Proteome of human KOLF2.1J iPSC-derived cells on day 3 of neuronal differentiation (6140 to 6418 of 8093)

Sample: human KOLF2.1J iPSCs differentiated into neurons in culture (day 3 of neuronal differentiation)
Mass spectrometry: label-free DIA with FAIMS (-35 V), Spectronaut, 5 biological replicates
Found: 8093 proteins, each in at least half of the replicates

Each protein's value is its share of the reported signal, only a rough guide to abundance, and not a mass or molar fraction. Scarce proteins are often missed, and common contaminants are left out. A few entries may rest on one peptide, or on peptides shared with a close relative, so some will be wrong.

gene	protein_id	name	share (ppm)	seen_in
RHOB	P62745	Rho-related GTP-binding protein RhoB	9	5/5
SLC7A6OS	Q96CW6	Probable RNA polymerase II nuclear localization protein SLC7A6OS	9	5/5
HGSNAT	Q68CP4	Heparan-alpha-glucosaminide N-acetyltransferase	9	5/5
ZC3HAV1L	Q96H79	Zinc finger CCCH-type antiviral protein 1-like	9	5/5
SLFN5	Q08AF3	Schlafen family member 5	9	5/5
FIRRM	Q9NSG2	FIGNL1-interacting regulator of recombination and mitosis	9	5/5
TRAK1	Q9UPV9	Trafficking kinesin-binding protein 1	9	5/5
ADAMTS7	Q9UKP4	A disintegrin and metalloproteinase with thrombospondin motifs 7	9	5/5
BANP	Q8N9N5	Protein BANP	9	5/5
PEF1	Q9UBV8	Peflin	9	5/5
PCID2	Q5JVF3	PCI domain-containing protein 2	9	5/5
FHOD3	Q2V2M9	FH1/FH2 domain-containing protein 3	9	5/5
ETV3	P41162	ETS translocation variant 3	9	5/5
WASHC3	Q9Y3C0	WASH complex subunit 3	9	5/5
NFX1	Q12986	Transcriptional repressor NF-X1	9	5/5
STEAP3	Q658P3	Metalloreductase STEAP3	9	4/5
CRY1	Q16526	Cryptochrome-1	9	5/5
NRCAM	Q92823	Neuronal cell adhesion molecule	9	5/5
HDAC7	Q8WUI4	Histone deacetylase 7	8.9	5/5
CEP350	Q5VT06	Centrosome-associated protein 350	8.9	5/5
MSL3	Q8N5Y2	MSL complex subunit 3	8.9	5/5
SFXN4	Q6P4A7	Sideroflexin-4	8.9	5/5
DPF1	Q92782	Zinc finger protein neuro-d4	8.9	5/5
NEK1	Q96PY6	Serine/threonine-protein kinase Nek1	8.9	5/5
DMD	P11532	Dystrophin	8.9	5/5
CIAO3	Q9H6Q4	Cytosolic iron-sulfur assembly component 3	8.9	5/5
SLC33A1	O00400	Acetyl-coenzyme A transporter 1	8.9	5/5
CUX1	Q13948	Protein CASP	8.9	5/5
SCRN2	Q96FV2	Secernin-2	8.9	5/5
CLCN7	P51798	H(+)/Cl(-) exchange transporter 7	8.9	5/5
PICK1	Q9NRD5	PRKCA-binding protein	8.9	5/5
MAPK4	P31152	Mitogen-activated protein kinase 4	8.9	5/5
CDH6	P55285	Cadherin-6	8.9	5/5
GTPBP10	A4D1E9	GTP-binding protein 10	8.9	5/5
PPP1R37	O75864	Protein phosphatase 1 regulatory subunit 37	8.9	5/5
PLEKHG3	A1L390	Pleckstrin homology domain-containing family G member 3	8.9	5/5
ZNF24	P17028	Zinc finger protein 24	8.8	5/5
EPC2	Q52LR7	Enhancer of polycomb homolog 2	8.8	5/5
TSC1	Q92574	Hamartin	8.8	5/5
FHL3	Q13643	Four and a half LIM domains protein 3	8.8	5/5
FIGN	Q5HY92	Fidgetin	8.8	5/5
CHD3	Q12873	Chromodomain-helicase-DNA-binding protein 3	8.8	5/5
GOLPH3L	Q9H4A5	Golgi phosphoprotein 3-like	8.8	5/5
ZFP91	Q96JP5	E3 ubiquitin-protein ligase ZFP91	8.8	5/5
PUSL1	Q8N0Z8	tRNA pseudouridine synthase-like 1	8.8	5/5
MTCL1	Q9Y4B5	Microtubule cross-linking factor 1	8.8	5/5
TSR3	Q9UJK0	18S rRNA aminocarboxypropyltransferase	8.8	5/5
BLOC1S3	Q6QNY0	Biogenesis of lysosome-related organelles complex 1 subunit 3	8.8	5/5
SLC6A8	P48029	Sodium- and chloride-dependent creatine transporter 1	8.8	5/5
TRPM7	Q96QT4	Transient receptor potential cation channel subfamily M member 7	8.8	5/5
UBE3D	Q7Z6J8	E3 ubiquitin-protein ligase E3D	8.8	5/5
CEP43	O95684	Centrosomal protein 43	8.8	5/5
RNF168	Q8IYW5	E3 ubiquitin-protein ligase RNF168	8.8	5/5
PLTP	P55058	Phospholipid transfer protein	8.7	5/5
STX4	Q12846	Syntaxin-4	8.7	5/5
MAN1A2	O60476	Mannosyl-oligosaccharide 1,2-alpha-mannosidase IB	8.7	3/5
KIF21B	O75037	Kinesin-like protein KIF21B	8.7	5/5
PDE1C	Q14123	Dual specificity calcium/calmodulin-dependent 3',5'-cyclic nucleotide phosphodiesterase 1C	8.7	4/5
GPATCH2	Q9NW75	G patch domain-containing protein 2	8.7	5/5
NSMAF	Q92636	Protein FAN	8.7	5/5
HECA	Q9UBI9	Headcase protein homolog	8.7	5/5
ZNF451	Q9Y4E5	E3 SUMO-protein ligase ZNF451	8.7	5/5
MAP7	Q14244	Ensconsin	8.7	5/5
CNTNAP1	P78357	Contactin-associated protein 1	8.7	5/5
ALCAM	Q13740	CD166 antigen	8.7	5/5
PLEKHA5	Q9HAU0	Pleckstrin homology domain-containing family A member 5	8.7	5/5
RUSC1	Q9BVN2	AP-4 complex accessory subunit RUSC1	8.7	5/5
KNL1	Q8NG31	Outer kinetochore KNL1 complex subunit KNL1	8.7	5/5
RAB9A	P51151	Ras-related protein Rab-9A	8.7	5/5
CACUL1	Q86Y37	CDK2-associated and cullin domain-containing protein 1	8.7	5/5
ZNF202	O95125	Zinc finger protein 202	8.7	5/5
GPRASP2	Q96D09	G-protein coupled receptor-associated sorting protein 2	8.7	5/5
LRRC28	Q86X40	Leucine-rich repeat-containing protein 28	8.7	5/5
OGG1	O15527	N-glycosylase/DNA lyase	8.7	5/5
MAST1	Q9Y2H9	Microtubule-associated serine/threonine-protein kinase 1	8.7	5/5
SOAT1	P35610	Sterol O-acyltransferase 1	8.7	5/5
ARHGAP42	A6NI28	Rho GTPase-activating protein 42	8.7	5/5
ARHGEF4	Q9NR80	Rho guanine nucleotide exchange factor 4	8.6	5/5
MAPKAPK5	Q8IW41	MAP kinase-activated protein kinase 5	8.6	5/5
DHX35	Q9H5Z1	Probable ATP-dependent RNA helicase DHX35	8.6	5/5
FUNDC1	Q8IVP5	FUN14 domain-containing protein 1	8.6	4/5
KANK2	Q63ZY3	KN motif and ankyrin repeat domain-containing protein 2	8.6	5/5
PTDSS2	Q9BVG9	Phosphatidylserine synthase 2	8.6	5/5
SFMBT1	Q9UHJ3	Scm-like with four MBT domains protein 1	8.6	5/5
ERI1	Q8IV48	3'-5' exoribonuclease 1	8.6	5/5
SCAP	Q12770	Sterol regulatory element-binding protein cleavage-activating protein	8.6	5/5
GPC6	Q9Y625	Glypican-6	8.6	5/5
Mgu	P10746	Uroporphyrinogen-III synthase	8.6	5/5
TANC2	Q9HCD6	Protein TANC2	8.6	5/5
PEX19	P40855	Peroxisomal biogenesis factor 19	8.6	5/5
ST3GAL3	A0A2R8Y4Y4	ST3 beta-galactoside alpha-2,3-sialyltransferase 3	8.6	3/5
COX7A2L	O14548	Cytochrome c oxidase subunit 7A2-like, mitochondrial	8.6	5/5
LRCH2	Q5VUJ6	Leucine-rich repeat and calponin homology domain-containing protein 2	8.6	5/5
WLS	Q5T9L3	Protein wntless homolog	8.6	5/5
SGPP1	Q9BX95	Sphingosine-1-phosphate phosphatase 1	8.6	5/5
FAM161A	Q3B820	Protein FAM161A	8.6	5/5
FKBP7	Q9Y680	Peptidyl-prolyl cis-trans isomerase FKBP7	8.6	5/5
GRAMD4	Q6IC98	GRAM domain-containing protein 4	8.6	5/5
TUBGCP5	Q96RT8	Gamma-tubulin complex component 5	8.6	5/5
ZNF776	Q68DI1	Zinc finger protein 776	8.6	5/5
ZNF784	Q8NCA9	Zinc finger protein 784	8.6	5/5
NUBPL	Q8TB37	Iron-sulfur cluster transfer protein NUBPL	8.6	5/5
CEP55	Q53EZ4	Centrosomal protein of 55 kDa	8.6	5/5
ELOC	Q15369	Elongin-C	8.6	5/5
MOCS2	O96007	Molybdopterin synthase catalytic subunit	8.6	5/5
ZSCAN25	Q6NSZ9	Zinc finger and SCAN domain-containing protein 25	8.6	4/5
CRTC3	Q6UUV7	CREB-regulated transcription coactivator 3	8.6	5/5
CCDC71	Q8IV32	Coiled-coil domain-containing protein 71	8.6	5/5
VAMP7	P51809	Vesicle-associated membrane protein 7	8.5	5/5
TPST1	O60507	Protein-tyrosine sulfotransferase 1	8.5	5/5
ATG4C	Q96DT6	Cysteine protease ATG4C	8.5	5/5
TNRC6B	Q9UPQ9	Trinucleotide repeat-containing gene 6B protein	8.5	5/5
FNDC3B	Q53EP0	Fibronectin type III domain-containing protein 3B	8.5	5/5
KAT6B	Q8WYB5	Histone acetyltransferase KAT6B	8.5	5/5
UBL4A	P11441	Ubiquitin-like protein 4A	8.5	5/5
SGO1	Q5FBB7	Shugoshin 1	8.5	5/5
GRN	P28799	Progranulin	8.5	5/5
ZNF324	O75467	Zinc finger protein 324A	8.5	5/5
FUT4	P22083	Alpha-(1,3)-fucosyltransferase 4	8.5	5/5
SLC27A1	Q6PCB7	Long-chain fatty acid transport protein 1	8.5	5/5
ADAMTS4	O75173	A disintegrin and metalloproteinase with thrombospondin motifs 4	8.5	5/5
KCNQ2	O43526	Potassium voltage-gated channel subfamily KQT member 2	8.5	4/5
TAF12	Q16514	Transcription initiation factor TFIID subunit 12	8.5	5/5
TYW5	A2RUC4	tRNA wybutosine-synthesizing protein 5	8.5	5/5
BCL9L	Q86UU0	B-cell CLL/lymphoma 9-like protein	8.5	5/5
CHRNA3	P32297	Neuronal acetylcholine receptor subunit alpha-3	8.5	5/5
NHSL1	Q5SYE7	NHS-like protein 1	8.5	5/5
OSBPL6	Q9BZF3	Oxysterol-binding protein-related protein 6	8.4	5/5
DNTTIP1	Q9H147	Deoxynucleotidyltransferase terminal-interacting protein 1	8.4	5/5
ATP1B2	P14415	Sodium/potassium-transporting ATPase subunit beta-2	8.4	5/5
NEIL3	Q8TAT5	Endonuclease 8-like 3	8.4	5/5
GDAP2	Q9NXN4	Ganglioside-induced differentiation-associated protein 2	8.4	5/5
FCSK	Q8N0W3	L-fucose kinase	8.4	5/5
NCOA3	Q9Y6Q9	Nuclear receptor coactivator 3	8.4	5/5
ALKBH7	Q9BT30	Alpha-ketoglutarate-dependent dioxygenase alkB homolog 7, mitochondrial	8.4	5/5
ELF1	P32519	ETS-related transcription factor Elf-1	8.4	5/5
ZFTA	C9JLR9	Zinc finger translocation-associated protein	8.4	5/5
IFFO2	Q5TF58	Intermediate filament family orphan 2	8.4	5/5
ASAP1	Q9ULH1	Arf-GAP with SH3 domain, ANK repeat and PH domain-containing protein 1	8.4	5/5
ATG2A	Q2TAZ0	Autophagy-related protein 2 homolog A	8.4	5/5
ALG12	Q9BV10	Dol-P-Man:Man(7)GlcNAc(2)-PP-Dol alpha-1,6-mannosyltransferase	8.4	5/5
UBXN2B	Q14CS0	UBX domain-containing protein 2B	8.4	5/5
POLQ	O75417	DNA polymerase theta	8.4	3/5
GCC1	Q96CN9	GRIP and coiled-coil domain-containing protein 1	8.4	5/5
NCKAP5L	Q9HCH0	Nck-associated protein 5-like	8.3	5/5
DOCK3	Q8IZD9	Dedicator of cytokinesis protein 3	8.3	4/5
GABPB1	Q06547	GA-binding protein subunit beta-1	8.3	5/5
ZBED5	Q49AG3	Zinc finger BED domain-containing protein 5	8.3	5/5
AKT2	P31751	RAC-beta serine/threonine-protein kinase	8.3	4/5
MRPS17	Q9Y2R5	Small ribosomal subunit protein uS17m	8.3	5/5
ST8SIA3	O43173	Alpha-N-acetylneuraminate alpha-2,8-sialyltransferase ST8SIA3	8.3	5/5
BAIAP2L1	Q9UHR4	BAR/IMD domain-containing adapter protein 2-like 1	8.3	5/5
ARHGAP33	O14559	Rho GTPase-activating protein 33	8.3	5/5
SMYD2	Q9NRG4	N-lysine methyltransferase SMYD2	8.3	5/5
ZNF3	P17036	Zinc finger protein 3	8.3	5/5
FSD1L	Q9BXM9	FSD1-like protein	8.3	5/5
CCDC88B	A6NC98	Coiled-coil domain-containing protein 88B	8.3	5/5
NEDD8	Q15843	Ubiquitin-like protein NEDD8	8.3	5/5
DCAF6	Q58WW2	DDB1- and CUL4-associated factor 6	8.3	5/5
FAM76A	Q8TAV0	Protein FAM76A	8.3	5/5
RAP2C	Q9Y3L5	Ras-related protein Rap-2c	8.3	5/5
PODXL2	Q9NZ53	Podocalyxin-like protein 2	8.3	5/5
PRKCE	Q02156	Protein kinase C epsilon type	8.3	5/5
CEP128	Q6ZU80	Centrosomal protein of 128 kDa	8.3	5/5
CLK1	P49759	Dual specificity protein kinase CLK1	8.3	5/5
SIRT2	Q8IXJ6	NAD-dependent protein deacetylase sirtuin-2	8.3	5/5
DAG1	Q14118	Dystroglycan 1	8.3	5/5
ARL6IP4	F5H7X4		8.3	5/5
MECR	Q9BV79	Enoyl-[acyl-carrier-protein] reductase, mitochondrial	8.3	5/5
CDH3	P22223	Cadherin-3	8.3	5/5
CASKIN2	Q8WXE0	Caskin-2	8.3	5/5
ARHGEF17	Q96PE2	Rho guanine nucleotide exchange factor 17	8.3	5/5
RECQL4	O94761	ATP-dependent DNA helicase Q4	8.3	5/5
NUDT12	Q9BQG2	NAD-capped RNA hydrolase NUDT12	8.2	5/5
ENTPD4	Q9Y227	Ectonucleoside triphosphate diphosphohydrolase 4	8.2	5/5
SLC18B1	Q6NT16	MFS-type transporter SLC18B1	8.2	5/5
BID	P55957	BH3-interacting domain death agonist	8.2	3/5
PHKG2	P15735	Phosphorylase b kinase gamma catalytic chain, liver/testis isoform	8.2	5/5
TPPP	O94811	Tubulin polymerization-promoting protein	8.2	5/5
PNPO	Q9NVS9	Pyridoxine-5'-phosphate oxidase	8.2	5/5
CLUHP3	Q96NS8	Putative protein CLUHP3	8.2	5/5
RPUSD2	Q8IZ73	Pseudouridylate synthase RPUSD2	8.2	5/5
EBF1	Q9UH73	Transcription factor COE1	8.2	5/5
FRMD8	Q9BZ67	FERM domain-containing protein 8	8.2	5/5
FANCF	Q9NPI8	Fanconi anemia group F protein	8.2	5/5
POLR1H	Q9P1U0	DNA-directed RNA polymerase I subunit RPA12	8.2	5/5
DUSP11	O75319	RNA/RNP complex-1-interacting phosphatase	8.2	5/5
ATP8A2	Q9NTI2	Phospholipid-transporting ATPase IB	8.2	5/5
ERICH1	Q86X53	Glutamate-rich protein 1	8.2	5/5
KRCC1	Q9NPI7	Lysine-rich coiled-coil protein 1	8.2	4/5
STK11	Q15831	Serine/threonine-protein kinase STK11	8.2	5/5
GINS3	Q9BRX5	DNA replication complex GINS protein PSF3	8.2	5/5
THAP4	Q8WY91	Peroxynitrite isomerase THAP4	8.2	5/5
RIC1	Q4ADV7	Guanine nucleotide exchange factor subunit RIC1	8.1	5/5
RUNDC3A	Q59EK9	RUN domain-containing protein 3A	8.1	5/5
KCTD9	Q7L273	BTB/POZ domain-containing protein KCTD9	8.1	5/5
NUMB	P49757	Protein numb homolog	8.1	5/5
ERI3	O43414	ERI1 exoribonuclease 3	8.1	5/5
ADGRL1	O94910	Adhesion G protein-coupled receptor L1	8.1	5/5
PDZD8	Q8NEN9	PDZ domain-containing protein 8	8.1	5/5
GOLM2	Q6P4E1	Protein GOLM2	8.1	5/5
DYSF	O75923	Dysferlin	8.1	5/5
RCBTB2	O95199	RCC1 and BTB domain-containing protein 2	8.1	5/5
MAZ	P56270	Myc-associated zinc finger protein	8.1	5/5
RIMS3	Q9UJD0	Regulating synaptic membrane exocytosis protein 3	8.1	5/5
RMI1	Q9H9A7	RecQ-mediated genome instability protein 1	8.1	5/5
MRM2	Q9UI43	rRNA methyltransferase 2, mitochondrial	8.1	5/5
NAT1	P18440	Arylamine N-acetyltransferase 1	8.1	5/5
MYO1D	O94832	Unconventional myosin-Id	8.1	5/5
PLCG2	P16885	1-phosphatidylinositol 4,5-bisphosphate phosphodiesterase gamma-2	8.1	5/5
ZFAND3	Q9H8U3	AN1-type zinc finger protein 3	8	5/5
MTRF1L	Q9UGC7	Peptide chain release factor 1-like, mitochondrial	8	5/5
ZNF317	Q96PQ6	Zinc finger protein 317	8	5/5
PCBD2	Q9H0N5	Pterin-4-alpha-carbinolamine dehydratase 2	8	5/5
NPTN	Q9Y639	Neuroplastin	8	5/5
ZFP37	Q9Y6Q3	Zinc finger protein 37 homolog	8	5/5
TTC13	Q8NBP0	Tetratricopeptide repeat protein 13	8	5/5
TEPSIN	Q96N21	AP-4 complex accessory subunit Tepsin	8	5/5
XYLB	O75191	Xylulose kinase	8	5/5
FAM3A	P98173	Protein FAM3A	8	5/5
UBE2C	O00762	Ubiquitin-conjugating enzyme E2 C	8	5/5
TAF1D	Q9H5J8	TATA box-binding protein-associated factor RNA polymerase I subunit D	8	5/5
SZT2	Q5T011	KICSTOR complex protein SZT2	8	5/5
PDHX	O00330	Pyruvate dehydrogenase protein X component, mitochondrial	8	5/5
LDLRAP1	Q5SW96	Low density lipoprotein receptor adapter protein 1	8	5/5
NDRG4	B7Z9X4	NDRG family member 4	8	5/5
LZTS3	O60299	Leucine zipper putative tumor suppressor 3	8	4/5
DENND5B	Q6ZUT9	DENN domain-containing protein 5B	8	5/5
ALDH5A1	P51649	Succinate-semialdehyde dehydrogenase, mitochondrial	8	5/5
RAB32	Q13637	Ras-related protein Rab-32	8	5/5
N4BP2L2	B4DPY1	NEDD4 binding protein 2 like 2	8	4/5
SMYD4	Q8IYR2	Protein-lysine N-methyltransferase SMYD4	8	5/5
SRGAP1	Q7Z6B7	SLIT-ROBO Rho GTPase-activating protein 1	7.9	5/5
CHML	P26374	Rab proteins geranylgeranyltransferase component A 2	7.9	5/5
AGO3	Q9H9G7	Protein argonaute-3	7.9	5/5
SLC30A6	Q6NXT4	Zinc transporter 6	7.9	5/5
SLC35B2	Q8TB61	Adenosine 3'-phospho 5'-phosphosulfate transporter 1	7.9	5/5
PAIP2	Q9BPZ3	Polyadenylate-binding protein-interacting protein 2	7.9	3/5
ARMCX5	Q6P1M9	Armadillo repeat-containing X-linked protein 5	7.9	5/5
MMS22L	Q6ZRQ5	Protein MMS22-like	7.9	5/5
TEX264	Q9Y6I9	Testis-expressed protein 264	7.9	5/5
COA7	Q96BR5	Cytochrome c oxidase assembly factor 7	7.9	5/5
MOB3B	Q86TA1	MOB kinase activator 3B	7.9	5/5
YJU2B	P13994	Probable splicing factor YJU2B	7.9	5/5
NUCKS1	Q9H1E3	Nuclear ubiquitous casein and cyclin-dependent kinase substrate 1	7.9	5/5
TSPAN9	O75954	Tetraspanin-9	7.9	5/5
SYT2	Q8N9I0	Synaptotagmin-2	7.9	5/5
NOTCH2	Q04721	Neurogenic locus notch homolog protein 2	7.9	5/5
DPH5	Q9H2P9	Diphthine methyl ester synthase	7.9	5/5
ANTXR1	Q9H6X2	Anthrax toxin receptor 1	7.9	5/5
TMEM175	Q9BSA9	Endosomal/lysosomal proton channel TMEM175	7.9	5/5
TMEM63B	Q5T3F8	Mechanosensitive cation channel TMEM63B	7.9	5/5
PARP4	Q9UKK3	Protein mono-ADP-ribosyltransferase PARP4	7.9	5/5
GCLC	P48506	Glutamate--cysteine ligase catalytic subunit	7.9	5/5
PRAG1	Q86YV5	Inactive tyrosine-protein kinase PRAG1	7.9	5/5
EFS	O43281	Embryonal Fyn-associated substrate	7.9	5/5
MAP4K2	Q12851	Mitogen-activated protein kinase kinase kinase kinase 2	7.8	5/5
ZNF264	O43296	Zinc finger protein 264	7.8	5/5
GID4	Q8IVV7	Glucose-induced degradation protein 4 homolog	7.8	5/5
ST8SIA2	Q92186	Alpha-2,8-sialyltransferase 8B	7.8	4/5
PEX6	Q13608	Peroxisomal ATPase PEX6	7.8	5/5
PCBP3	P57721	Poly(rC)-binding protein 3	7.8	5/5
PAOX	Q6QHF9	Peroxisomal N(1)-acetyl-spermine/spermidine oxidase	7.8	5/5
ZNF84	P51523	Zinc finger protein 84	7.8	5/5
ZSWIM6	Q9HCJ5	Zinc finger SWIM domain-containing protein 6	7.8	5/5
METTL26	Q96S19	Methyltransferase-like 26	7.8	4/5
RNF187	Q5TA31	E3 ubiquitin-protein ligase RNF187	7.8	4/5
NEUROD6	Q96NK8	Neurogenic differentiation factor 6	7.8	4/5
PTAR1	Q7Z6K3	Protein prenyltransferase alpha subunit repeat-containing protein 1	7.8	5/5
NUAK1	O60285	NUAK family SNF1-like kinase 1	7.8	5/5
SLC5A3	P53794	Sodium/myo-inositol cotransporter	7.8	5/5
MAP3K1	Q13233	Mitogen-activated protein kinase kinase kinase 1	7.8	5/5
DRAXIN	Q8NBI3	Draxin	7.8	5/5
RHBDD3	Q9Y3P4	Rhomboid domain-containing protein 3	7.8	5/5
SDC4	P31431	Syndecan-4	7.8	5/5
FABP3	P05413	Fatty acid-binding protein, heart	7.8	5/5
PCNT	O95613	Pericentrin	7.8	5/5
SCNM1	Q9BWG6	Sodium channel modifier 1	7.8	5/5
NDUFA5	Q16718	NADH dehydrogenase [ubiquinone] 1 alpha subcomplex subunit 5	7.8	4/5